== Acyl-CoA 6-desaturase (FADS2), Homo sapiens (entries 1 to 270 of 812) ==

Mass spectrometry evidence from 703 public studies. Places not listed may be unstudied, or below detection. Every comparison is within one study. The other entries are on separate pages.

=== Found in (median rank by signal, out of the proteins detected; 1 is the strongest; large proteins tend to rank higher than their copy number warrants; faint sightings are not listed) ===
  Huh7 cells (Homo sapiens with Severe acute respiratory syndrome coronavirus 2)  #220 of 7600 (1 study)
  OV231 cells  #300 of 7200 (1 study)
  hESC-derived organoids  #320 of 7200 (1 study)
  Huh7 cells  #390 of 7100 (10 studies, middle half 250 to 680)
  CuFi-5 cells  #310 of 3700 (1 study)
  Huh7 cells (Homo sapiens with SARS coronavirus)  #420 of 6500 (1 study)
  neural stem cells  #520 of 8400 (2 studies, 510 to 520)
  Huh7 cells (Homo sapiens with MERS coronavirus)  #470 of 6900 (1 study)
  SW1463 cells  #580 of 8600 (1 study)
  IMR-90 cells  #560 of 7500 (1 study)
  Huh-7 Lunet cells  #350 of 2700 (1 study)
  T2 cells  #480 of 4700 (1 study)
  OV81.2 cells  #680 of 7200 (1 study)
  LX-2 cells  #690 of 7300 (2 studies, 500 to 880)
  SK-MEL-147 cells  #750 of 8000 (1 study)
  bone marrow mesenchymal stem cells  #720 of 7100 (1 study)
  brain organoids (Homo sapiens with Oropouche virus)  #640 of 5200 (1 study)
  SU.86.86 cells  #810 of 7900 (1 study)
  induced pluripotent stem cells  #800 of 7000 (20 studies, middle half 540 to 1100)
  SU-DIPGXIII cells  #500 of 2600 (1 study)
  SET-2 cells  #760 of 5900 (1 study)
  GAMG cells  #850 of 7000 (2 studies, 370 to 1300)
  glioma stem cells  #870 of 7000 (3 studies, 750 to 1000)
  ERα-CALUX cells  #710 of 4700 (1 study)
  P12-ICHIKAWA cells  #600 of 3300 (1 study)
  A549-hACE2 cells  #890 of 6700 (1 study)
  HFFF2 cells  #900 of 6700 (1 study)
  LUHMES cells  #750 of 4700 (2 studies, 510 to 1000)
  neural progenitor cells  #960 of 7300 (3 studies, 660 to 1300)
  liver sinusoidal endothelial cells  #960 of 6800 (1 study)
  HBEC3-KT cells  #810 of 4600 (1 study)
  intracellular in epithelial cells (Pseudomonas aeruginosa with Homo sapiens)  #770 of 4200 (1 study)
  LS174T cells  #930 of 6000 (1 study)
  fibroblasts (Homo sapiens with Human betaherpesvirus 5)  #990 of 6900 (1 study)
  COR-L24 cells  #1100 of 8500 (1 study)
  urothelial cells (Homo sapiens with BK polyomavirus)  #1000 of 7500 (1 study)
  cholangiocytes  #1100 of 7500 (1 study)
  A549-hACE2 cells (Homo sapiens with Severe acute respiratory syndrome coronavirus 2)  #1000 of 6700 (1 study)
  HEL92.1.7 cells  #960 of 5800 (1 study)
  skin  #620 of 2400 (4 studies, 320 to 1000)
  H1944 cells  #650 of 2700 (1 study)
  A673 cells  #970 of 5900 (2 studies, 500 to 1400)
  embryonic stem cells  #1100 of 7100 (6 studies, 340 to 2600)
  trophectoderm-like cells  #1200 of 8600 (1 study)
  TT cells  #1200 of 8100 (1 study)
  KGN cells  #840 of 4100 (3 studies, 840 to 890)
  iPSC-derived neurons  #1100 of 6800 (6 studies, 240 to 1900)
  NCI-H2030 cells  #1000 of 5600 (2 studies, 980 to 1000)
  urothelial cells  #1200 of 7500 (1 study)
  HSB-2 cells  #790 of 3300 (1 study)
  UT-7 cells  #1000 of 5900 (1 study)
  iPSC-derived midbrain progenitor cells  #1200 of 6700 (1 study)
  Ewing sarcoma xenograft tumors (Homo sapiens with Mus musculus)  #1100 of 5600 (1 study)
  NT2-D1 cells  #1000 of 4800 (1 study)
  KG-1a cells  #1100 of 6000 (1 study)
  HAP1 cells  #1300 of 7100 (11 studies, middle half 960 to 1600)
  PC-3 cells  #1200 of 6600 (8 studies, middle half 1000 to 1600)
  293T cells  #1300 of 7600 (1 study)
  BT12 cells  #740 of 2400 (1 study)
  CCRF-CEM cells  #920 of 3600 (1 study)
  A549 cells (Homo sapiens with Human adenovirus C serotype 5)  #1200 of 5600 (1 study)
  ACH-3P cells  #800 of 2600 (1 study)
  293T cells (Homo sapiens with Severe acute respiratory syndrome coronavirus 2)  #1400 of 7600 (1 study)
  glioblastoma stem cells  #860 of 2900 (2 studies, 730 to 990)
  telencephalic organoids  #1200 of 5900 (1 study)
  A549-ACE2 cells (Homo sapiens with Severe acute respiratory syndrome-related coronavirus)  #1200 of 5700 (1 study)
  stem cell-derived cerebral organoids  #1200 of 5600 (1 study)
  A549 cells  #1300 of 6300 (26 studies, middle half 820 to 1700)
  CD8+ CAR-T cells  #1300 of 6400 (1 study)
  fibroblasts  #1300 of 6800 (5 studies, 960 to 4900)
  double-positive cells  #1200 of 5800 (1 study)
  HFFF-TERT fibroblasts (Homo sapiens with human cytomegalovirus)  #1300 of 5800 (1 study)
  PL-21 cells  #1300 of 5700 (1 study)
  iPSC-derived podocytes  #980 of 3400 (1 study)
  HEL cells  #1200 of 5500 (1 study)
  trophoblast stem cells  #1200 of 5200 (2 studies, 900 to 1500)
  hepatic progenitor cells  #980 of 3400 (1 study)
  D283 Med cells  #1700 of 9600 (1 study)
  NB4 cells  #1200 of 4900 (2 studies, 980 to 1400)
  RPE1 cells  #1200 of 5100 (2 studies, 1000 to 1400)
  GSC456 glioblastoma stem cells  #1400 of 7000 (1 study)
  iPSC-derived cardiac cells  #1400 of 6800 (1 study)
  KM12L4a cells  #1300 of 5600 (1 study)
  PEER cells  #1000 of 3400 (1 study)
  pluripotent stem cell-derived neurons  #1100 of 4100 (1 study)
  KG-1 cells  #1400 of 6000 (1 study)
  iPSC-derived astrocytes  #1500 of 6800 (4 studies, 740 to 1600)
  iPSC-derived astrocytes (Homo sapiens with JC polyomavirus)  #1600 of 7600 (1 study)
  BT-474 cells  #1400 of 6100 (3 studies, 640 to 4000)
  A549 cells (Homo sapiens with Influenza A virus)  #1500 of 7100 (4 studies, 1300 to 2200)
  granulosa cells  #1100 of 4000 (4 studies, 550 to 1400)
  gingival epithelial cells  #610 of 1100 (1 study)
  Huh7 cells (Homo sapiens with Dengue virus)  #780 of 1800 (1 study)
  Huh7 cells (Homo sapiens with Poliovirus)  #770 of 1800 (1 study)
  neuroepithelial stem cells  #1000 of 3200 (1 study)
  LNCaP cells  #1300 of 5000 (8 studies, middle half 1100 to 1500)
  LNCaP AI cells  #1500 of 6700 (1 study)
  bronchial epithelial cells (Homo sapiens with Severe acute respiratory syndrome coronavirus 2)  #1300 of 5400 (1 study)
  Mast97 cells  #1700 of 8700 (1 study)
  brainstem organoids  #1000 of 3000 (1 study)
  mesangial cells  #1500 of 6800 (1 study)
  CHLA-266 cells  #990 of 2700 (1 study)
  differentiated neural progenitor cells  #1500 of 5900 (1 study)
  Ishikawa cells  #1400 of 5400 (2 studies, 1200 to 1600)
  neurons  #1500 of 5800 (1 study)
  iPSC-derived cardiomyocyte differentiation culture  #1300 of 4400 (1 study)
  HT-1080 cells  #1400 of 5000 (5 studies, 880 to 4900)
  A549-ACE2 cells  #1400 of 5700 (3 studies, 1300 to 3000)
  Kasumi-1 cells  #1400 of 5200 (2 studies, 980 to 1800)
  cerebral organoids  #1400 of 5400 (7 studies, 580 to 1800)
  gingival fibroblasts (Homo sapiens with Human alphaherpesvirus 1)  #1400 of 5200 (1 study)
  hepatic stellate cells  #1600 of 6400 (1 study)
  MRC-5 cells  #1500 of 5900 (1 study)
  MAST109 cells  #1800 of 8700 (1 study)
  pluripotent stem cells  #1500 of 5600 (1 study)
  MV4-11 cells  #1600 of 6300 (6 studies, 920 to 4500)
  Jurkat cells  #1600 of 6300 (16 studies, middle half 1200 to 1800)
  pancreatic stellate cells  #1300 of 4200 (1 study)
  renal proximal tubular epithelial cells (Homo sapiens with BK polyomavirus)  #1700 of 7500 (1 study)
  prostate cancer organoids  #1700 of 7100 (1 study)
  MKN45 cells  #990 of 2400 (1 study)
  OCI-AML2 cells  #1600 of 6100 (1 study)
  CD4+ CAR-T cells  #1500 of 5100 (1 study)
  WM239A cells  #1700 of 7200 (1 study)
  U2OS cells  #1400 of 4800 (20 studies, middle half 1200 to 1900)
  cancer-associated fibroblasts  #1700 of 6700 (2 studies, 1500 to 1900)
  iPSC-derived midbrain dopaminergic neurons  #1700 of 6800 (2 studies, 1100 to 2300)
  A549 cells (Homo sapiens with Severe acute respiratory syndrome coronavirus 2)  #1300 of 4100 (4 studies, 880 to 2300)
  NCI-H660 cells  #2000 of 9500 (1 study)
  HPNE cells  #1500 of 4900 (1 study)
  RPMI-8226 cells  #1700 of 6200 (2 studies, 1600 to 1800)
  cortical organoids  #1500 of 4900 (3 studies, 1100 to 2200)
  HFFF2 cells (Homo sapiens with Human betaherpesvirus 5)  #1800 of 6800 (1 study)
  bronchial epithelial cells (Homo sapiens with Severe acute respiratory syndrome-related coronavirus)  #1600 of 5400 (1 study)
  N/TERT-1 keratinocytes  #1800 of 6900 (1 study)
  SK-N-BE(2) cells (Homo sapiens with Human alphaherpesvirus 3)  #1600 of 5600 (1 study)
  SF188 cells  #1100 of 2800 (1 study)
  lentoid bodies  #2000 of 8700 (1 study)
  colon organoids  #1900 of 7500 (1 study)
  MRC-5 cells (Homo sapiens with Simian adenovirus Y25 with Severe acute respiratory syndrome coronavirus 2)  #1700 of 5900 (1 study)
  A2780 cells  #1800 of 6300 (2 studies, 1300 to 2200)
  LGG275 astrocytoma cells  #1600 of 5300 (1 study)
  NCI-H838 cells  #1200 of 3100 (1 study)
  MOLT-16 cells  #1300 of 3400 (1 study)
  RS4;11 cells  #1700 of 5800 (1 study)
  retinal pigment epithelium  #1900 of 7100 (1 study)
  HBLAK cells  #1100 of 2400 (1 study)
  A549 cells (Homo sapiens with Simian adenovirus Y25 with Severe acute respiratory syndrome coronavirus 2)  #1800 of 6400 (1 study)
  keratinocytes  #1400 of 4000 (5 studies, 850 to 2000)
  CHP-212 cells  #990 of 1900 (1 study)
  OVCAR-3 cells  #2100 of 8700 (2 studies, 1800 to 2400)
  brain microvascular endothelial cells  #1600 of 4900 (5 studies, 1200 to 2400)
  induced neurons  #1800 of 5900 (5 studies, 1100 to 3100)
  liver microtissues  #830 of 1300 (1 study)
  Huh7 cells (Homo sapiens with Zika virus)  #980 of 1800 (1 study)
  PEO1 cells  #1800 of 6300 (1 study)
  HFFF-TERT fibroblasts  #1900 of 6900 (2 studies, 870 to 3000)
  trophectoderm stem cells  #1300 of 3000 (1 study)
  iPSC-derived cardiomyocytes  #1900 of 6400 (4 studies, 1100 to 2700)
  T-ALL cells  #2000 of 7500 (1 study)
  renal proximal tubular epithelial cells  #2000 of 7500 (1 study)
  MOLM-13 cells  #2100 of 7600 (2 studies, 2000 to 2100)
  CD4+ T cells  #2100 of 7700 (2 studies, 750 to 3400)
  KARPAS-45 cells  #1400 of 3400 (1 study)
  BE(2)-C cells  #1800 of 5400 (2 studies, 1500 to 2000)
  A549 cells (Homo sapiens with Influenza B virus)  #1700 of 5300 (1 study)
  NB1 cells  #2200 of 8300 (2 studies, 2000 to 2400)
  HFFF-TERT fibroblasts (Homo sapiens with Vaccinia virus)  #2000 of 6900 (2 studies, 1100 to 2900)
  astrocytes (Homo sapiens with Human immunodeficiency virus 1 with Severe acute respiratory syndrome coronavirus 2)  #1800 of 5600 (1 study)
  U937 cells  #1800 of 5800 (5 studies, 1500 to 2400)
  Ramos cells  #1800 of 5500 (4 studies, 1200 to 3000)
  bronchial epithelial cells  #1600 of 4600 (2 studies, 1500 to 1700)
  BT40 cells  #1700 of 4600 (1 study)
  enteroids  #1900 of 6300 (1 study)
  MDA-MB-415 cells  #1600 of 4000 (1 study)
  cervical squamous cell carcinoma cells  #2000 of 6300 (1 study)
  iPSC-derived cortical neurons  #1800 of 5500 (2 studies, 1400 to 2200)
  JJN-3 cells  #2300 of 8400 (1 study)
  tumor pericytes  #1800 of 5600 (1 study)
  MDA-MB-231 cells  #1700 of 4700 (20 studies, middle half 1100 to 2300)
  CaOV3 cells  #1800 of 5000 (1 study)
  iPSC-derived neuronal cells  #2200 of 7600 (1 study)
  astrocytes  #1700 of 4800 (2 studies, 1700 to 1800)
  HFE145 cells  #1200 of 2400 (1 study)
  ALL-SIL cells  #1400 of 3300 (1 study)
  iPSC-derived myoblasts  #1900 of 5700 (1 study)
  iPSC-derived endothelial cells  #2100 of 6700 (1 study)
  HFF-1 cells  #1700 of 4700 (4 studies, 1300 to 2400)
  Mono-Mac-6 cells  #2000 of 6000 (1 study)
  kidney tubular epithelial cells  #2400 of 9200 (1 study)
  SK-N-BE(2)-C cells  #1800 of 4700 (1 study)
  SD-1 cells  #1900 of 5700 (1 study)
  Ewing sarcoma cells  #2200 of 7300 (1 study)
  ARPE-19 cells  #2300 of 8300 (1 study)
  AC16 cells  #2100 of 6500 (2 studies, 1300 to 2900)
  astrocytes (Homo sapiens with Severe acute respiratory syndrome coronavirus 2)  #2000 of 5600 (1 study)
  induced hepatocytes  #2000 of 5900 (1 study)
  SK-N-SH cells  #1500 of 3300 (1 study)
  DU145 cells  #2100 of 6200 (2 studies, 1700 to 2400)
  WaGa cells (Homo sapiens with Merkel cell polyomavirus)  #1700 of 4200 (1 study)
  adrenal gland  #2100 of 6300 (3 studies, 1400 to 5000)
  limbal epithelial stem cells  #1700 of 4100 (1 study)
  mesenchymal stem cells  #1900 of 5100 (4 studies, 1400 to 4800)
  liver spheroids  #2100 of 5900 (1 study)
  LOUCY cells  #1600 of 3600 (1 study)
  T-REx-293 cells  #2600 of 8900 (1 study)
  QBI-293 cells  #2300 of 7000 (1 study)
  iPSC-derived macrophages  #2600 of 9100 (1 study)
  sperm  #1900 of 5000 (4 studies, 1100 to 2800)
  SEM cells  #2500 of 8100 (1 study)
  THP-1 cells  #2100 of 5900 (11 studies, middle half 1800 to 2300)
  SaOS-2 cells  #2000 of 5400 (2 studies, 1900 to 2100)
  HMC3 cells  #2500 of 8100 (2 studies, 1500 to 3400)
  SH-SY5Y cells  #2400 of 7300 (14 studies, middle half 2000 to 2800)
  intestinal epithelial cell monolayers  #2100 of 5500 (1 study)
  HD-MB03 cells  #1800 of 4300 (2 studies, 1700 to 1900)
  HL-60 cells  #2100 of 5700 (1 study)
  amniotic fluid cells  #1500 of 2700 (1 study)
  BT-549 cells  #2400 of 7000 (3 studies, 1900 to 3200)
  intestinal organoid monolayers (Homo sapiens with microbial community)  #2300 of 6300 (1 study)
  melanoma  #2400 of 7300 (3 studies, 1100 to 2500)
  embryoid bodies  #2400 of 7200 (1 study)
  HepG2 cells  #2500 of 7700 (11 studies, middle half 1800 to 3000)
  neural stem cell spheroids  #1500 of 2600 (1 study)
  PC-3 and PC-3M cells  #1500 of 2600 (1 study)
  MDA-MB-231-LM2 cells  #2200 of 5600 (1 study)
  U1 cells (Homo sapiens with Human immunodeficiency virus 1)  #2300 of 6400 (1 study)
  MM6 cells  #2200 of 5900 (1 study)
  OCI-AML3 cells  #1900 of 4300 (3 studies, 1700 to 2900)
  osteosarcoma cells  #2500 of 7100 (1 study)
  hepatocyte spheroids  #1700 of 3400 (2 studies, 1700 to 1800)
  jejunal enteroids  #2400 of 6700 (1 study)
  cultured adipocytes  #2300 of 6000 (1 study)
  SNU-423 cells  #2400 of 6600 (1 study)
  H9 embryonic stem cells  #2000 of 4600 (1 study)
  TEX cells  #2400 of 6800 (1 study)
  cardiac fibroblasts  #1700 of 3200 (2 studies, 1400 to 1900)
  placenta barrier model  #2500 of 7000 (1 study)
  2102Ep cells  #1700 of 3200 (1 study)
  ChiPS4 cells  #1900 of 3900 (1 study)
  KM12 cells  #2200 of 5500 (2 studies, 1900 to 2600)
  T cells  #2100 of 4800 (2 studies, 1300 to 2900)
  peripheral blood AML blasts  #2200 of 5500 (1 study)
  SK-MEL-28 cells  #3100 of 11000 (1 study)
  pancreatic duct-like organoids  #2100 of 5000 (2 studies, 1800 to 2400)
  PLB-985 cells  #2300 of 5900 (1 study)
  prostate cancer cells  #1300 of 2000 (1 study)
  coronary artery smooth muscle cells  #1800 of 3600 (2 studies)
  LS180 cells  #3200 of 11000 (1 study)
  pericytes  #2500 of 6500 (1 study)
  BEAS-2B cells  #2200 of 5100 (2 studies, 780 to 3600)
  LP-1 cells  #2800 of 8100 (1 study)
  prostate tumor orthograft (Homo sapiens with Mus musculus)  #1700 of 3000 (1 study)
  brain endothelial cells  #2900 of 8500 (1 study)
  iPSC-derived neural cells  #2900 of 8300 (1 study)
  pancreatic β-like cell spheroids  #1500 of 2400 (1 study)
  ME-1 cells  #2400 of 5800 (1 study)
  TIG-3 cells  #2600 of 6700 (1 study)
  HEK293 cells  #2600 of 6800 (27 studies, middle half 2000 to 3600)
  EBC-1 cells  #2700 of 7100 (1 study)
  umbilical vein endothelial cells  #2400 of 5600 (4 studies, 1300 to 3800)
  valve interstitial cells  #2800 of 7600 (1 study)
  hematopoietic stem cells  #1900 of 3500 (1 study)
  dermal fibroblasts  #2400 of 5800 (6 studies, 1600 to 4200)
  HFF-1 cells (Homo sapiens with Human betaherpesvirus 5)  #2300 of 5100 (1 study)
  U251 cells  #2600 of 6600 (2 studies, 2500 to 2700)
  THP-1 cells (Homo sapiens with Semliki Forest virus)  #2300 of 4900 (1 study)
  brain  #2500 of 5700 (2 studies, 2200 to 2700)
  endothelial cells  #1700 of 2700 (2 studies, 480 to 2900)
  fibroblasts (Homo sapiens with human cytomegalovirus)  #2700 of 6600 (1 study)